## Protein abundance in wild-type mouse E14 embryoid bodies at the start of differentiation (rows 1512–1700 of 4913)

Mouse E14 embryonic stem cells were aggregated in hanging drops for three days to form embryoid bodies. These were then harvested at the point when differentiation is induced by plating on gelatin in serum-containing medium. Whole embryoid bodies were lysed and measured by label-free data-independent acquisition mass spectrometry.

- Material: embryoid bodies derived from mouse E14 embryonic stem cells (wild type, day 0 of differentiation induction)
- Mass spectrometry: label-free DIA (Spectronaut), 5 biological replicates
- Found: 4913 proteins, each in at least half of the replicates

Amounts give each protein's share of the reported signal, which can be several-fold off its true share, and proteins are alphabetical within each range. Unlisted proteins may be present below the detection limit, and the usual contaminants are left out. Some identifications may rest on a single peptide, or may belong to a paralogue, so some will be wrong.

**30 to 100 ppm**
{"symbol": "Acad9", "protein_name": "Complex I assembly factor ACAD9, mitochondrial"}
{"symbol": "Adprh", "protein_name": "ADP-ribosylhydrolase ARH1"}
{"symbol": "Agbl2", "protein_name": "Cytosolic carboxypeptidase 2"}
{"symbol": "Akap8", "protein_name": "A-kinase anchor protein 8"}
{"symbol": "Ampd2", "protein_name": "AMP deaminase 2"}
{"symbol": "Arf5", "protein_name": "ADP-ribosylation factor 5"}
{"symbol": "Arpc5l", "protein_name": "Actin-related protein 2/3 complex subunit 5-like protein"}
{"symbol": "Aspscr1", "protein_name": "Tether containing UBX domain for GLUT4"}
{"symbol": "Baz1b", "protein_name": "Tyrosine-protein kinase BAZ1B"}
{"symbol": "Birc6", "protein_name": "Dual E2 ubiquitin-conjugating enzyme/E3 ubiquitin-protein ligase BIRC6"}
{"symbol": "Blvrb", "protein_name": "Flavin reductase (NADPH)"}
{"symbol": "Bpnt1", "protein_name": "3'(2'),5'-bisphosphate nucleotidase 1"}
{"symbol": "Bub1b", "protein_name": "Mitotic checkpoint serine/threonine-protein kinase BUB1 beta"}
{"symbol": "Ca13", "protein_name": "Carbonic anhydrase 13"}
{"symbol": "Cab39", "protein_name": "Calcium-binding protein 39"}
{"symbol": "Ccdc124", "protein_name": "Coiled-coil domain-containing protein 124"}
{"symbol": "Cdk11b", "protein_name": "Cyclin-dependent kinase 11B"}
{"symbol": "Cdk4", "protein_name": "Cyclin-dependent kinase 4"}
{"symbol": "Cherp", "protein_name": "Calcium homeostasis endoplasmic reticulum protein"}
{"symbol": "Chlsn", "protein_name": "Cholesin"}
{"symbol": "Chmp3", "protein_name": "Charged multivesicular body protein 3"}
{"symbol": "Cluh", "protein_name": "Clustered mitochondria protein homolog"}
{"symbol": "Cmpk1", "protein_name": "UMP-CMP kinase"}
{"symbol": "Cnot3", "protein_name": "CCR4-NOT transcription complex subunit 3"}
{"symbol": "Cope", "protein_name": "Coatomer subunit epsilon"}
{"symbol": "Cops7a", "protein_name": "COP9 signalosome complex subunit 7a"}
{"symbol": "Cpsf1", "protein_name": "Cleavage and polyadenylation specificity factor subunit 1"}
{"symbol": "Cpsf7", "protein_name": "Cleavage and polyadenylation specificity factor subunit 7"}
{"symbol": "Csnk2a2", "protein_name": "Casein kinase II subunit alpha'"}
{"symbol": "Cstb", "protein_name": "Cystatin-B"}
{"symbol": "Cstf3", "protein_name": "Cleavage stimulation factor subunit 3"}
{"symbol": "Cth", "protein_name": "Cystathionine gamma-lyase"}
{"symbol": "Ctsz", "protein_name": "Cathepsin Z"}
{"symbol": "Cul1", "protein_name": "Cullin-1"}
{"symbol": "Cul3", "protein_name": "Cullin-3"}
{"symbol": "Cul5", "protein_name": "Cullin-5"}
{"symbol": "Dctn2", "protein_name": "Dynactin subunit 2"}
{"symbol": "Decr1", "protein_name": "2,4-dienoyl-CoA reductase [(3E)-enoyl-CoA-producing], mitochondrial"}
{"symbol": "Dhodh", "protein_name": "Dihydroorotate dehydrogenase (quinone), mitochondrial"}
{"symbol": "Dhx30", "protein_name": "ATP-dependent RNA helicase DHX30"}
{"symbol": "Dnttip2", "protein_name": "Deoxynucleotidyltransferase terminal-interacting protein 2"}
{"symbol": "Eed", "protein_name": "Polycomb protein EED"}
{"symbol": "Elac2", "protein_name": "Zinc phosphodiesterase ELAC protein 2"}
{"symbol": "Elp3", "protein_name": "Elongator complex protein 3"}
{"symbol": "Eny2", "protein_name": "Transcription and mRNA export factor ENY2"}
{"symbol": "Epha2", "protein_name": "Ephrin type-A receptor 2"}
{"symbol": "Eps15l1", "protein_name": "Epidermal growth factor receptor substrate 15-like 1"}
{"symbol": "Erp44", "protein_name": "Endoplasmic reticulum resident protein 44"}
{"symbol": "Exosc8", "protein_name": "Exosome complex component RRP43"}
{"symbol": "Faim", "protein_name": "Fas apoptotic inhibitory molecule 1"}
{"symbol": "Fam136a", "protein_name": "Protein FAM136A"}
{"symbol": "Fam162a", "protein_name": "Protein FAM162A"}
{"symbol": "Fam98b", "protein_name": "Protein FAM98B"}
{"symbol": "Fibp", "protein_name": "Acidic fibroblast growth factor intracellular-binding protein"}
{"symbol": "Fignl1", "protein_name": "Fidgetin-like protein 1"}
{"symbol": "Fip1l1", "protein_name": "Pre-mRNA 3'-end-processing factor FIP1"}
{"symbol": "Fkbp9", "protein_name": "Peptidyl-prolyl cis-trans isomerase FKBP9"}
{"symbol": "Galc", "protein_name": "Galactocerebrosidase"}
{"symbol": "Gfus", "protein_name": "GDP-L-fucose synthase"}
{"symbol": "Gins4", "protein_name": "DNA replication complex GINS protein SLD5"}
{"symbol": "Glyr1", "protein_name": "Cytokine-like nuclear factor N-PAC"}
{"symbol": "Gnl1", "protein_name": "Guanine nucleotide-binding protein-like 1"}
{"symbol": "Gnl3l", "protein_name": "Guanine nucleotide-binding protein-like 3-like protein"}
{"symbol": "Grb2", "protein_name": "Growth factor receptor-bound protein 2"}
{"symbol": "Grwd1", "protein_name": "Glutamate-rich WD repeat-containing protein 1"}
{"symbol": "Hm13", "protein_name": "Signal peptide peptidase"}
{"symbol": "Hypk", "protein_name": "Huntingtin-interacting protein K"}
{"symbol": "Itpk1", "protein_name": "Inositol-tetrakisphosphate 1-kinase"}
{"symbol": "Kat7", "protein_name": "Histone acetyltransferase KAT7"}
{"symbol": "Kdm1a", "protein_name": "Lysine-specific histone demethylase 1A"}
{"symbol": "Kif2a", "protein_name": "Kinesin-like protein KIF2A"}
{"symbol": "Kif2c", "protein_name": "Kinesin-like protein KIF2C"}
{"symbol": "Kifc1", "protein_name": "Kinesin-like protein KIFC1"}
{"symbol": "Kpna1", "protein_name": "Importin subunit alpha-5"}
{"symbol": "Ktn1", "protein_name": "Kinectin"}
{"symbol": "Kyat3", "protein_name": "Kynurenine--oxoglutarate transaminase 3"}
{"symbol": "Larp1", "protein_name": "La-related protein 1"}
{"symbol": "Lima1", "protein_name": "LIM domain and actin-binding protein 1"}
{"symbol": "Lrpap1", "protein_name": "Alpha-2-macroglobulin receptor-associated protein"}
{"symbol": "Lrrc40", "protein_name": "Leucine-rich repeat-containing protein 40"}
{"symbol": "Lrrfip2", "protein_name": "Leucine-rich repeat flightless-interacting protein 2"}
{"symbol": "Luc7l3", "protein_name": "Luc7-like protein 3"}
{"symbol": "M6pr", "protein_name": "Cation-dependent mannose-6-phosphate receptor"}
{"symbol": "Mak16", "protein_name": "Protein MAK16 homolog"}
{"symbol": "Mix23", "protein_name": "Protein MIX23"}
{"symbol": "Mri1", "protein_name": "Methylthioribose-1-phosphate isomerase"}
{"symbol": "Mrps27", "protein_name": "Small ribosomal subunit protein mS27"}
{"symbol": "Msi2", "protein_name": "RNA-binding protein Musashi homolog 2"}
{"symbol": "Msmo1", "protein_name": "Methylsterol monooxygenase 1"}
{"symbol": "Mtco1", "protein_name": "Cytochrome c oxidase subunit 1"}
{"symbol": "Mtx1", "protein_name": "Metaxin-1"}
{"symbol": "Ncbp1", "protein_name": "Nuclear cap-binding protein subunit 1"}
{"symbol": "Nfu1", "protein_name": "NFU1 iron-sulfur cluster scaffold homolog, mitochondrial"}
{"symbol": "Nfyc", "protein_name": "Nuclear transcription factor Y subunit gamma"}
{"symbol": "Nip7", "protein_name": "60S ribosome subunit biogenesis protein NIP7 homolog"}
{"symbol": "Nmd3", "protein_name": "60S ribosomal export protein NMD3"}
{"symbol": "Nmral1", "protein_name": "NmrA-like family domain-containing protein 1"}
{"symbol": "Nrdc", "protein_name": "Nardilysin"}
{"symbol": "Ntan1", "protein_name": "Protein N-terminal asparagine amidohydrolase"}
{"symbol": "Nudcd3", "protein_name": "NudC domain-containing protein 3"}
{"symbol": "Nup214", "protein_name": "Nuclear pore complex protein Nup214"}
{"symbol": "Nup35", "protein_name": "Nucleoporin NUP35"}
{"symbol": "Nup43", "protein_name": "Nucleoporin Nup43"}
{"symbol": "Nvl", "protein_name": "Nuclear valosin-containing protein-like"}
{"symbol": "Orc3", "protein_name": "Origin recognition complex subunit 3"}
{"symbol": "Pafah1b1", "protein_name": "Platelet-activating factor acetylhydrolase IB subunit beta"}
{"symbol": "Pak2", "protein_name": "Serine/threonine-protein kinase PAK 2"}
{"symbol": "Pdcd6ip", "protein_name": "Programmed cell death 6-interacting protein"}
{"symbol": "Pdk1", "protein_name": "[Pyruvate dehydrogenase (acetyl-transferring)] kinase isozyme 1, mitochondrial"}
{"symbol": "Pgk2", "protein_name": "Phosphoglycerate kinase 2"}
{"symbol": "Pin4", "protein_name": "Peptidyl-prolyl cis-trans isomerase NIMA-interacting 4"}
{"symbol": "Plrg1", "protein_name": "Pleiotropic regulator 1"}
{"symbol": "Pmpca", "protein_name": "Mitochondrial-processing peptidase subunit alpha"}
{"symbol": "Pola1", "protein_name": "DNA polymerase alpha catalytic subunit"}
{"symbol": "Pola2", "protein_name": "DNA polymerase alpha subunit B"}
{"symbol": "Poldip3", "protein_name": "Polymerase delta-interacting protein 3"}
{"symbol": "Polr1a", "protein_name": "DNA-directed RNA polymerase I subunit RPA1"}
{"symbol": "Polr2d", "protein_name": "DNA-directed RNA polymerase II subunit RPB4"}
{"symbol": "Polr2h", "protein_name": "DNA-directed RNA polymerases I, II, and III subunit RPABC3"}
{"symbol": "Polr2l", "protein_name": "DNA-directed RNA polymerases I, II, and III subunit RPABC5"}
{"symbol": "Ppp2r1b", "protein_name": "Serine/threonine-protein phosphatase 2A 65 kDa regulatory subunit A beta isoform"}
{"symbol": "Ppp4r3a", "protein_name": "Serine/threonine-protein phosphatase 4 regulatory subunit 3A"}
{"symbol": "Prdx5", "protein_name": "Peroxiredoxin-5, mitochondrial"}
{"symbol": "Prps2", "protein_name": "Ribose-phosphate pyrophosphokinase 2"}
{"symbol": "Psmd9", "protein_name": "26S proteasome non-ATPase regulatory subunit 9"}
{"symbol": "Pum1", "protein_name": "Pumilio homolog 1"}
{"symbol": "Pwp2", "protein_name": "Periodic tryptophan protein 2 homolog"}
{"symbol": "Raver1", "protein_name": "Ribonucleoprotein PTB-binding 1"}
{"symbol": "Rbm42", "protein_name": "RNA-binding protein 42"}
{"symbol": "Rcl1", "protein_name": "RNA 3'-terminal phosphate cyclase-like protein"}
{"symbol": "Rcn1", "protein_name": "Reticulocalbin-1"}
{"symbol": "Rnaseh2c", "protein_name": "Ribonuclease H2 subunit C"}
{"symbol": "Rnf213", "protein_name": "E3 ubiquitin-protein ligase RNF213"}
{"symbol": "Rrbp1", "protein_name": "Ribosome-binding protein 1"}
{"symbol": "Rrm2", "protein_name": "Ribonucleoside-diphosphate reductase subunit M2"}
{"symbol": "Rrp1", "protein_name": "Ribosomal RNA processing protein 1 homolog A"}
{"symbol": "Rsl24d1", "protein_name": "Probable ribosome biogenesis protein RLP24"}
{"symbol": "Rtn3", "protein_name": "Reticulon-3"}
{"symbol": "Scfd1", "protein_name": "Sec1 family domain-containing protein 1"}
{"symbol": "Scp2", "protein_name": "Sterol carrier protein 2"}
{"symbol": "Scrib", "protein_name": "Protein scribble homolog"}
{"symbol": "Sdhb", "protein_name": "Succinate dehydrogenase [ubiquinone] iron-sulfur subunit, mitochondrial"}
{"symbol": "Sec11a", "protein_name": "Signal peptidase complex catalytic subunit SEC11A"}
{"symbol": "Sec23ip", "protein_name": "SEC23-interacting protein"}
{"symbol": "Septin10", "protein_name": "Septin-10"}
{"symbol": "Sf3b4", "protein_name": "Splicing factor 3B subunit 4"}
{"symbol": "Sf3b5", "protein_name": "Splicing factor 3B subunit 5"}
{"symbol": "Sin3a", "protein_name": "Paired amphipathic helix protein Sin3a"}
{"symbol": "Sirt1", "protein_name": "NAD-dependent protein deacetylase sirtuin-1"}
{"symbol": "Slc25a1", "protein_name": "Tricarboxylate transport protein, mitochondrial"}
{"symbol": "Snrpc", "protein_name": "U1 small nuclear ribonucleoprotein C"}
{"symbol": "Sntb2", "protein_name": "Beta-2-syntrophin"}
{"symbol": "Sord", "protein_name": "Sorbitol dehydrogenase"}
{"symbol": "Sri", "protein_name": "Sorcin"}
{"symbol": "Srp54", "protein_name": "Signal recognition particle subunit SRP54"}
{"symbol": "Ss18", "protein_name": "Protein SSXT"}
{"symbol": "Ssbp1", "protein_name": "Single-stranded DNA-binding protein, mitochondrial"}
{"symbol": "Suclg2", "protein_name": "Succinate--CoA ligase [GDP-forming] subunit beta, mitochondrial"}
{"symbol": "Surf6", "protein_name": "Surfeit locus protein 6"}
{"symbol": "Sytl4", "protein_name": "Synaptotagmin-like protein 4"}
{"symbol": "Taf5l", "protein_name": "TAF5-like RNA polymerase II p300/CBP-associated factor-associated factor 65 kDa subunit 5L"}
{"symbol": "Tbl3", "protein_name": "Transducin beta-like protein 3"}
{"symbol": "Tcof1", "protein_name": "Treacle protein"}
{"symbol": "Thoc2", "protein_name": "THO complex subunit 2"}
{"symbol": "Timm50", "protein_name": "Mitochondrial import inner membrane translocase subunit TIM50"}
{"symbol": "Tjp1", "protein_name": "Tight junction protein 1"}
{"symbol": "Tln1", "protein_name": "Talin-1"}
{"symbol": "Tmco1", "protein_name": "Calcium load-activated calcium channel"}
{"symbol": "Tmem33", "protein_name": "Transmembrane protein 33"}
{"symbol": "Tom1", "protein_name": "Target of Myb1 membrane trafficking protein"}
{"symbol": "Trim71", "protein_name": "E3 ubiquitin-protein ligase TRIM71"}
{"symbol": "Trnt1", "protein_name": "CCA tRNA nucleotidyltransferase 1, mitochondrial"}
{"symbol": "Trub1", "protein_name": "Pseudouridylate synthase TRUB1"}
{"symbol": "Ttc23l", "protein_name": "Tetratricopeptide repeat protein 23-like"}
{"symbol": "Ttll12", "protein_name": "Tubulin--tyrosine ligase-like protein 12"}
{"symbol": "Tuba1c", "protein_name": "Tubulin alpha-1C chain"}
{"symbol": "Txndc5", "protein_name": "Thioredoxin domain-containing protein 5"}
{"symbol": "Txndc9", "protein_name": "Thioredoxin domain-containing protein 9"}
{"symbol": "Uba6", "protein_name": "Ubiquitin-like modifier-activating enzyme 6"}
{"symbol": "Ubqln1", "protein_name": "Ubiquilin-1"}
{"symbol": "Uqcr10", "protein_name": "Cytochrome b-c1 complex subunit 9"}
{"symbol": "Uso1", "protein_name": "General vesicular transport factor p115"}
{"symbol": "Utp20", "protein_name": "Small subunit processome component 20 homolog"}
{"symbol": "Vasp", "protein_name": "Vasodilator-stimulated phosphoprotein"}
{"symbol": "Xpo5", "protein_name": "Exportin-5"}
{"symbol": "Xrcc1", "protein_name": "DNA repair protein XRCC1"}
{"symbol": "Ythdf2", "protein_name": "YTH domain-containing family protein 2"}
{"symbol": "Zc3h11a", "protein_name": "Zinc finger CCCH domain-containing protein 11A"}
{"symbol": "Zpr1", "protein_name": "Zinc finger protein ZPR1"}